LIM domain binding 3 (LDB3) in Equus caballus

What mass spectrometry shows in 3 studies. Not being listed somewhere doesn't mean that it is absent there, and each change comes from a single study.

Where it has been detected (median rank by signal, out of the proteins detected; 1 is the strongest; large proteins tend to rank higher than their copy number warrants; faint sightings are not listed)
right ventricle: #68 of 4600 (1 study)
left ventricle: #110 of 3600 (2 studies, 54 to 160)
left atrium: #110 of 3100 (3 studies, 68 to 200)
right atrium: #150 of 3900 (2 studies, 91 to 200)